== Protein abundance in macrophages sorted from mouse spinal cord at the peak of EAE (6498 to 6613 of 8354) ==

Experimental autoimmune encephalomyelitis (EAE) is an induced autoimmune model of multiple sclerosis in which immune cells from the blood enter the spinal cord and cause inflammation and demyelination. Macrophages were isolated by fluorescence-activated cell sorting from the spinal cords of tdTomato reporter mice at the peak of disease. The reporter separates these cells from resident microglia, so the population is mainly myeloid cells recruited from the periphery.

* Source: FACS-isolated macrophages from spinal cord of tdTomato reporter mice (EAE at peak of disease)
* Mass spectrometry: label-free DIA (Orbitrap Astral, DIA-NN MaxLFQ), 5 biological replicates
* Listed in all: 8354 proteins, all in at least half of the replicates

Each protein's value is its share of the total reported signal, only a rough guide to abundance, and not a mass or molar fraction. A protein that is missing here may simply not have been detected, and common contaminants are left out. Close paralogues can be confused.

{"Rank": 6498, "Symbol": "Mast3", "Protein id": "Q3U214", "Name": "Microtubule-associated serine/threonine-protein kinase 3", "Share (ppm)": 1.5, "Found in": "5/5"}
{"Rank": 6499, "Symbol": "Zc3h3", "Protein id": "Q8CHP0", "Name": "Zinc finger CCCH domain-containing protein 3", "Share (ppm)": 1.5, "Found in": "5/5"}
{"Rank": 6500, "Symbol": "Ppp1r12b", "Protein id": "Q8BG95", "Name": "Protein phosphatase 1 regulatory subunit 12B", "Share (ppm)": 1.5, "Found in": "5/5"}
{"Rank": 6501, "Symbol": "Pdf", "Protein id": "S4R2K0", "Name": "Peptide deformylase, mitochondrial", "Share (ppm)": 1.5, "Found in": "5/5"}
{"Rank": 6502, "Symbol": "Hfe", "Protein id": "P70387", "Name": "Hereditary hemochromatosis protein homolog", "Share (ppm)": 1.5, "Found in": "5/5"}
{"Rank": 6503, "Symbol": "Supt7l", "Protein id": "Q9CZV5", "Name": "STAGA complex 65 subunit gamma", "Share (ppm)": 1.5, "Found in": "5/5"}
{"Rank": 6504, "Symbol": "Sema4a", "Protein id": "Q62178", "Name": "Semaphorin-4A", "Share (ppm)": 1.5, "Found in": "5/5"}
{"Rank": 6505, "Symbol": "Brwd3", "Protein id": "A2AHJ4", "Name": "Bromodomain and WD repeat-containing protein 3", "Share (ppm)": 1.5, "Found in": "5/5"}
{"Rank": 6506, "Symbol": "Tmem222", "Protein id": "Q8BVA2", "Name": "Transmembrane protein 222", "Share (ppm)": 1.5, "Found in": "5/5"}
{"Rank": 6507, "Symbol": "Nxt2", "Protein id": "Q3UNA4", "Name": "NTF2-related export protein 2", "Share (ppm)": 1.5, "Found in": "4/5"}
{"Rank": 6508, "Symbol": "Rbpms", "Protein id": "Q9WVB0", "Name": "RNA-binding protein with multiple splicing", "Share (ppm)": 1.5, "Found in": "5/5"}
{"Rank": 6509, "Symbol": "Pop5", "Protein id": "Q9DB28", "Name": "Ribonuclease P/MRP protein subunit POP5", "Share (ppm)": 1.5, "Found in": "5/5"}
{"Rank": 6510, "Symbol": "Ess2", "Protein id": "O70279", "Name": "Splicing factor ESS-2 homolog", "Share (ppm)": 1.5, "Found in": "5/5"}
{"Rank": 6511, "Symbol": "Map1a", "Protein id": "Q9QYR6", "Name": "Microtubule-associated protein 1A", "Share (ppm)": 1.5, "Found in": "5/5"}
{"Rank": 6512, "Symbol": "Vamp5", "Protein id": "Q9Z2P8", "Name": "Vesicle-associated membrane protein 5", "Share (ppm)": 1.5, "Found in": "5/5"}
{"Rank": 6513, "Symbol": "Pdcd1lg2", "Protein id": "Q9WUL5", "Name": "Programmed cell death 1 ligand 2", "Share (ppm)": 1.5, "Found in": "5/5"}
{"Rank": 6514, "Symbol": "Hsf1", "Protein id": "P38532", "Name": "Heat shock factor protein 1", "Share (ppm)": 1.5, "Found in": "5/5"}
{"Rank": 6515, "Symbol": "Abhd5", "Protein id": "Q9DBL9", "Name": "1-acylglycerol-3-phosphate O-acyltransferase ABHD5", "Share (ppm)": 1.5, "Found in": "5/5"}
{"Rank": 6516, "Symbol": "Alkbh1", "Protein id": "P0CB42", "Name": "Nucleic acid dioxygenase ALKBH1", "Share (ppm)": 1.5, "Found in": "5/5"}
{"Rank": 6517, "Symbol": "Tyw3", "Protein id": "Q8BSA9", "Name": "tRNA wybutosine-synthesizing protein 3 homolog", "Share (ppm)": 1.5, "Found in": "5/5"}
{"Rank": 6518, "Symbol": "Dmac2l", "Protein id": "Q9CRA7", "Name": "ATP synthase subunit s, mitochondrial", "Share (ppm)": 1.5, "Found in": "5/5"}
{"Rank": 6519, "Symbol": "Wiz", "Protein id": "O88286", "Name": "Protein Wiz", "Share (ppm)": 1.5, "Found in": "5/5"}
{"Rank": 6520, "Symbol": "Noa1", "Protein id": "Q9JJG9", "Name": "Nitric oxide-associated protein 1", "Share (ppm)": 1.5, "Found in": "5/5"}
{"Rank": 6521, "Symbol": "Med7", "Protein id": "Q9CZB6", "Name": "Mediator of RNA polymerase II transcription subunit 7", "Share (ppm)": 1.5, "Found in": "5/5"}
{"Rank": 6522, "Symbol": "Rnf181", "Protein id": "Q9CY62", "Name": "E3 ubiquitin-protein ligase RNF181", "Share (ppm)": 1.5, "Found in": "4/5"}
{"Rank": 6523, "Symbol": "Map4k3", "Protein id": "Q99JP0", "Name": "Mitogen-activated protein kinase kinase kinase kinase 3", "Share (ppm)": 1.5, "Found in": "5/5"}
{"Rank": 6524, "Symbol": "Dtd2", "Protein id": "Q8BHA3", "Name": "D-aminoacyl-tRNA deacylase 2", "Share (ppm)": 1.5, "Found in": "5/5"}
{"Rank": 6525, "Symbol": "Mfsd3", "Protein id": "Q5U419", "Name": "Major facilitator superfamily domain-containing protein 3", "Share (ppm)": 1.5, "Found in": "5/5"}
{"Rank": 6526, "Symbol": "Arfip2", "Protein id": "Q8K221", "Name": "Arfaptin-2", "Share (ppm)": 1.5, "Found in": "5/5"}
{"Rank": 6527, "Symbol": "Slamf8", "Protein id": "Q9D3G2", "Name": "SLAM family member 8", "Share (ppm)": 1.5, "Found in": "5/5"}
{"Rank": 6528, "Symbol": "Ptges", "Protein id": "Q9JM51", "Name": "Prostaglandin E synthase", "Share (ppm)": 1.5, "Found in": "5/5"}
{"Rank": 6529, "Symbol": "Nr2c1", "Protein id": "Q505F1", "Name": "Nuclear receptor subfamily 2 group C member 1", "Share (ppm)": 1.5, "Found in": "4/5"}
{"Rank": 6530, "Symbol": "Scarf1", "Protein id": "Q5ND28", "Name": "Scavenger receptor class F member 1", "Share (ppm)": 1.5, "Found in": "5/5"}
{"Rank": 6531, "Symbol": "Znf710", "Protein id": "Q3U288", "Name": "Zinc finger protein 710", "Share (ppm)": 1.5, "Found in": "5/5"}
{"Rank": 6532, "Symbol": "Spsb2", "Protein id": "O88838", "Name": "SPRY domain-containing SOCS box protein 2", "Share (ppm)": 1.5, "Found in": "5/5"}
{"Rank": 6533, "Symbol": "Nectin1", "Protein id": "Q9JKF6", "Name": "Nectin-1", "Share (ppm)": 1.5, "Found in": "5/5"}
{"Rank": 6534, "Symbol": "Eaf1", "Protein id": "Q9D4C5", "Name": "ELL-associated factor 1", "Share (ppm)": 1.5, "Found in": "5/5"}
{"Rank": 6535, "Symbol": "Dhx40", "Protein id": "Q6PE54", "Name": "Probable ATP-dependent RNA helicase DHX40", "Share (ppm)": 1.5, "Found in": "5/5"}
{"Rank": 6536, "Symbol": "Ccr7", "Protein id": "P47774", "Name": "C-C chemokine receptor type 7", "Share (ppm)": 1.5, "Found in": "5/5"}
{"Rank": 6537, "Symbol": "Zfp36l2", "Protein id": "P23949", "Name": "mRNA decay activator protein ZFP36L2", "Share (ppm)": 1.4, "Found in": "5/5"}
{"Rank": 6538, "Symbol": "Nfasc", "Protein id": "Q810U3", "Name": "Neurofascin", "Share (ppm)": 1.4, "Found in": "5/5"}
{"Rank": 6539, "Symbol": "Ttc9c", "Protein id": "Q810A3", "Name": "Tetratricopeptide repeat protein 9C", "Share (ppm)": 1.4, "Found in": "4/5"}
{"Rank": 6540, "Symbol": "Uxt", "Protein id": "Q9WTZ0", "Name": "Protein UXT", "Share (ppm)": 1.4, "Found in": "5/5"}
{"Rank": 6541, "Symbol": "Znf330", "Protein id": "Q922H9", "Name": "Zinc finger protein 330", "Share (ppm)": 1.4, "Found in": "5/5"}
{"Rank": 6542, "Symbol": "Brf1", "Protein id": "Q8CFK2", "Name": "Transcription factor IIIB 90 kDa subunit", "Share (ppm)": 1.4, "Found in": "5/5"}
{"Rank": 6543, "Symbol": "Ugt8", "Protein id": "Q64676", "Name": "2-hydroxyacylsphingosine 1-beta-galactosyltransferase", "Share (ppm)": 1.4, "Found in": "5/5"}
{"Rank": 6544, "Symbol": "Chst12", "Protein id": "Q99LL3", "Name": "Carbohydrate sulfotransferase 12", "Share (ppm)": 1.4, "Found in": "5/5"}
{"Rank": 6545, "Symbol": "Cuta", "Protein id": "Q9CQ89", "Name": "Protein CutA", "Share (ppm)": 1.4, "Found in": "5/5"}
{"Rank": 6546, "Symbol": "Lpin2", "Protein id": "Q99PI5", "Name": "Phosphatidate phosphatase LPIN2", "Share (ppm)": 1.4, "Found in": "5/5"}
{"Rank": 6547, "Symbol": "Rrp7a", "Protein id": "Q9D1C9", "Name": "Ribosomal RNA-processing protein 7 homolog A", "Share (ppm)": 1.4, "Found in": "5/5"}
{"Rank": 6548, "Symbol": "Serpina10", "Protein id": "Q8R121", "Name": "Protein Z-dependent protease inhibitor", "Share (ppm)": 1.4, "Found in": "3/5"}
{"Rank": 6549, "Symbol": "Mast2", "Protein id": "Q60592", "Name": "Microtubule-associated serine/threonine-protein kinase 2", "Share (ppm)": 1.4, "Found in": "5/5"}
{"Rank": 6550, "Symbol": "Zfhx3", "Protein id": "Q61329", "Name": "Zinc finger homeobox protein 3", "Share (ppm)": 1.4, "Found in": "5/5"}
{"Rank": 6551, "Symbol": "Pusl1", "Protein id": "A2ADA5", "Name": "tRNA pseudouridine synthase-like 1", "Share (ppm)": 1.4, "Found in": "5/5"}
{"Rank": 6552, "Symbol": "Stard4", "Protein id": "Q99JV5", "Name": "StAR-related lipid transfer protein 4", "Share (ppm)": 1.4, "Found in": "5/5"}
{"Rank": 6553, "Symbol": "Col18a1", "Protein id": "P39061", "Name": "Collagen alpha-1(XVIII) chain", "Share (ppm)": 1.4, "Found in": "3/5"}
{"Rank": 6554, "Symbol": "Tiam2", "Protein id": "Q6ZPF3", "Name": "Rho guanine nucleotide exchange factor TIAM2", "Share (ppm)": 1.4, "Found in": "5/5"}
{"Rank": 6555, "Symbol": "Timm10", "Protein id": "P62073", "Name": "Mitochondrial import inner membrane translocase subunit Tim10", "Share (ppm)": 1.4, "Found in": "5/5"}
{"Rank": 6556, "Symbol": "Polk", "Protein id": "Q9QUG2", "Name": "DNA polymerase kappa", "Share (ppm)": 1.4, "Found in": "5/5"}
{"Rank": 6557, "Symbol": "Zmiz2", "Protein id": "Q8CIE2", "Name": "Zinc finger MIZ domain-containing protein 2", "Share (ppm)": 1.4, "Found in": "5/5"}
{"Rank": 6558, "Symbol": "Jag1", "Protein id": "Q9QXX0", "Name": "Protein jagged-1", "Share (ppm)": 1.4, "Found in": "5/5"}
{"Rank": 6559, "Symbol": "Mlh1", "Protein id": "Q9JK91", "Name": "DNA mismatch repair protein Mlh1", "Share (ppm)": 1.4, "Found in": "5/5"}
{"Rank": 6560, "Symbol": "Ecd", "Protein id": "Q9CS74", "Name": "Protein ecdysoneless homolog", "Share (ppm)": 1.4, "Found in": "5/5"}
{"Rank": 6561, "Symbol": "Slc39a14", "Protein id": "Q75N73", "Name": "Metal cation symporter ZIP14", "Share (ppm)": 1.4, "Found in": "4/5"}
{"Rank": 6562, "Symbol": "Pglyrp1", "Protein id": "O88593", "Name": "Peptidoglycan recognition protein 1", "Share (ppm)": 1.4, "Found in": "3/5"}
{"Rank": 6563, "Symbol": "Terf2ip", "Protein id": "Q91VL8", "Name": "Telomeric repeat-binding factor 2-interacting protein 1", "Share (ppm)": 1.4, "Found in": "5/5"}
{"Rank": 6564, "Symbol": "Hspb1", "Protein id": "P14602", "Name": "Heat shock protein beta-1", "Share (ppm)": 1.4, "Found in": "4/5"}
{"Rank": 6565, "Symbol": "Gpbp1", "Protein id": "Q6NXH3", "Name": "Vasculin", "Share (ppm)": 1.4, "Found in": "3/5"}
{"Rank": 6566, "Symbol": "Ttl", "Protein id": "P38585", "Name": "Tubulin--tyrosine ligase", "Share (ppm)": 1.4, "Found in": "5/5"}
{"Rank": 6567, "Symbol": "Snap91", "Protein id": "Q61548", "Name": "Clathrin coat assembly protein AP180", "Share (ppm)": 1.4, "Found in": "5/5"}
{"Rank": 6568, "Symbol": "Gas2l3", "Protein id": "Q3UWW6", "Name": "GAS2-like protein 3", "Share (ppm)": 1.4, "Found in": "5/5"}
{"Rank": 6569, "Symbol": "Erg28", "Protein id": "Q9ERY9", "Name": "Ergosterol biosynthetic protein 28 homolog", "Share (ppm)": 1.4, "Found in": "5/5"}
{"Rank": 6570, "Symbol": "Arhgap35", "Protein id": "Q91YM2", "Name": "Rho GTPase-activating protein 35", "Share (ppm)": 1.4, "Found in": "5/5"}
{"Rank": 6571, "Symbol": "Naa38", "Protein id": "Q9D2U5", "Name": "N-alpha-acetyltransferase 38, NatC auxiliary subunit", "Share (ppm)": 1.4, "Found in": "4/5"}
{"Rank": 6572, "Symbol": "Gemin6", "Protein id": "Q9CX53", "Name": "Gem-associated protein 6", "Share (ppm)": 1.4, "Found in": "5/5"}
{"Rank": 6573, "Symbol": "Tomm40l", "Protein id": "Q9CZR3", "Name": "Mitochondrial import receptor subunit TOM40B", "Share (ppm)": 1.4, "Found in": "5/5"}
{"Rank": 6574, "Symbol": "Sp2", "Protein id": "Q9D2H6", "Name": "Transcription factor Sp2", "Share (ppm)": 1.4, "Found in": "5/5"}
{"Rank": 6575, "Symbol": "Stk16", "Protein id": "O88697", "Name": "Serine/threonine-protein kinase 16", "Share (ppm)": 1.4, "Found in": "5/5"}
{"Rank": 6576, "Symbol": "Timm17a", "Protein id": "Q9Z0V8", "Name": "Mitochondrial import inner membrane translocase subunit Tim17-A", "Share (ppm)": 1.4, "Found in": "5/5"}
{"Rank": 6577, "Symbol": "Mob3b", "Protein id": "Q8VE04", "Name": "MOB kinase activator 3B", "Share (ppm)": 1.4, "Found in": "5/5"}
{"Rank": 6578, "Symbol": "Znf574", "Protein id": "Q8BY46", "Name": "Zinc finger protein 574", "Share (ppm)": 1.4, "Found in": "5/5"}
{"Rank": 6579, "Symbol": "Braf", "Protein id": "P28028", "Name": "Serine/threonine-protein kinase B-raf", "Share (ppm)": 1.4, "Found in": "5/5"}
{"Rank": 6580, "Symbol": "Ip6k1", "Protein id": "Q6PD10", "Name": "Inositol hexakisphosphate kinase 1", "Share (ppm)": 1.4, "Found in": "5/5"}
{"Rank": 6581, "Symbol": "Rhof", "Protein id": "Q8BYP3", "Name": "Rho-related GTP-binding protein RhoF", "Share (ppm)": 1.4, "Found in": "5/5"}
{"Rank": 6582, "Symbol": "mt-Nd2", "Protein id": "P03893", "Name": "NADH-ubiquinone oxidoreductase chain 2", "Share (ppm)": 1.4, "Found in": "5/5"}
{"Rank": 6583, "Symbol": "Odf2", "Protein id": "A3KGV1", "Name": "Outer dense fiber protein 2", "Share (ppm)": 1.4, "Found in": "5/5"}
{"Rank": 6584, "Symbol": "Pex1", "Protein id": "Q5BL07", "Name": "Peroxisomal ATPase PEX1", "Share (ppm)": 1.4, "Found in": "5/5"}
{"Rank": 6585, "Symbol": "Nsd1", "Protein id": "O88491", "Name": "Histone-lysine N-methyltransferase, H3 lysine-36 specific", "Share (ppm)": 1.4, "Found in": "5/5"}
{"Rank": 6586, "Symbol": "Znf24", "Protein id": "Q91VN1", "Name": "Zinc finger protein 24", "Share (ppm)": 1.4, "Found in": "4/5"}
{"Rank": 6587, "Symbol": "Crbn", "Protein id": "Q8C7D2", "Name": "Protein cereblon", "Share (ppm)": 1.4, "Found in": "5/5"}
{"Rank": 6588, "Symbol": "Fbxl17", "Protein id": "Q9QZN1", "Name": "F-box/LRR-repeat protein 17", "Share (ppm)": 1.4, "Found in": "5/5"}
{"Rank": 6589, "Symbol": "Cebpzos", "Protein id": "Q8BTE5", "Name": "Protein CEBPZOS", "Share (ppm)": 1.4, "Found in": "4/5"}
{"Rank": 6590, "Symbol": "Znf276", "Protein id": "Q8CE64", "Name": "Zinc finger protein 276", "Share (ppm)": 1.4, "Found in": "5/5"}
{"Rank": 6591, "Symbol": "Nubpl", "Protein id": "Q9CWD8", "Name": "Iron-sulfur cluster transfer protein NUBPL", "Share (ppm)": 1.4, "Found in": "5/5"}
{"Rank": 6592, "Symbol": "Csnk1e", "Protein id": "Q9JMK2", "Name": "Casein kinase I isoform epsilon", "Share (ppm)": 1.4, "Found in": "5/5"}
{"Rank": 6593, "Symbol": "Acvrl1", "Protein id": "Q61288", "Name": "Activin receptor type-1-like", "Share (ppm)": 1.4, "Found in": "5/5"}
{"Rank": 6594, "Symbol": "Farp1", "Protein id": "F8VPU2", "Name": "FERM, ARHGEF and pleckstrin domain-containing protein 1", "Share (ppm)": 1.4, "Found in": "5/5"}
{"Rank": 6595, "Symbol": "Map1b", "Protein id": "P14873", "Name": "Microtubule-associated protein 1B", "Share (ppm)": 1.4, "Found in": "5/5"}
{"Rank": 6596, "Symbol": "Khnyn", "Protein id": "Q80U38", "Name": "Protein KHNYN", "Share (ppm)": 1.4, "Found in": "5/5"}
{"Rank": 6597, "Symbol": "Ttyh1", "Protein id": "Q9D3A9", "Name": "Protein tweety homolog 1", "Share (ppm)": 1.4, "Found in": "5/5"}
{"Rank": 6598, "Symbol": "Crtap", "Protein id": "Q9CYD3", "Name": "Cartilage-associated protein", "Share (ppm)": 1.4, "Found in": "5/5"}
{"Rank": 6599, "Symbol": "Nfia", "Protein id": "Q02780", "Name": "Nuclear factor 1 A-type", "Share (ppm)": 1.4, "Found in": "5/5"}
{"Rank": 6600, "Symbol": "Slc35b3", "Protein id": "Q922Q5", "Name": "Adenosine 3'-phospho 5'-phosphosulfate transporter 2", "Share (ppm)": 1.4, "Found in": "5/5"}
{"Rank": 6601, "Symbol": "Chn1", "Protein id": "Q91V57", "Name": "N-chimaerin", "Share (ppm)": 1.4, "Found in": "4/5"}
{"Rank": 6602, "Symbol": "Sfmbt1", "Protein id": "Q9JMD1", "Name": "Scm-like with four MBT domains protein 1", "Share (ppm)": 1.4, "Found in": "5/5"}
{"Rank": 6603, "Symbol": "Enpp1", "Protein id": "P06802", "Name": "Ectonucleotide pyrophosphatase/phosphodiesterase family member 1", "Share (ppm)": 1.4, "Found in": "5/5"}
{"Rank": 6604, "Symbol": "Tmem219", "Protein id": "Q9D123", "Name": "Insulin-like growth factor-binding protein 3 receptor", "Share (ppm)": 1.4, "Found in": "5/5"}
{"Rank": 6605, "Symbol": "Slc17a6", "Protein id": "Q8BLE7", "Name": "Vesicular glutamate transporter 2", "Share (ppm)": 1.4, "Found in": "5/5"}
{"Rank": 6606, "Symbol": "Ccpg1", "Protein id": "Q640L3", "Name": "Cell cycle progression protein 1", "Share (ppm)": 1.4, "Found in": "5/5"}
{"Rank": 6607, "Symbol": "Bhlhe41", "Protein id": "Q99PV5", "Name": "Class E basic helix-loop-helix protein 41", "Share (ppm)": 1.4, "Found in": "5/5"}
{"Rank": 6608, "Symbol": "Pakap", "Protein id": "O54931", "Name": "PALM2-AKAP2 fusion protein", "Share (ppm)": 1.4, "Found in": "5/5"}
{"Rank": 6609, "Symbol": "Svip", "Protein id": "Q3UZP4", "Name": "Small VCP/p97-interacting protein", "Share (ppm)": 1.4, "Found in": "5/5"}
{"Rank": 6610, "Symbol": "Fastkd5", "Protein id": "Q7TMV3", "Name": "FAST kinase domain-containing protein 5, mitochondrial", "Share (ppm)": 1.4, "Found in": "5/5"}
{"Rank": 6611, "Symbol": "Arhgap21", "Protein id": "Q6DFV3", "Name": "Rho GTPase-activating protein 21", "Share (ppm)": 1.3, "Found in": "5/5"}
{"Rank": 6612, "Symbol": "Ing1", "Protein id": "Q9QXV3", "Name": "Inhibitor of growth protein 1", "Share (ppm)": 1.3, "Found in": "5/5"}
{"Rank": 6613, "Symbol": "Vat1l", "Protein id": "Q80TB8", "Name": "Synaptic vesicle membrane protein VAT-1 homolog-like", "Share (ppm)": 1.3, "Found in": "5/5"}